# NCU05285 C2H2 transcription factor RfeC, Neurospora crassa

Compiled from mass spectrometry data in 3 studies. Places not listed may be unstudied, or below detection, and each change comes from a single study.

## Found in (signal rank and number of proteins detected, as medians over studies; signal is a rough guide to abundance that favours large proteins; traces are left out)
• mycelium | #1300 of 3600 (1 study)
• cultured cells | #1400 of 3200 (2 studies, 760 to 2000)
• conidia | #2000 of 3600 (1 study)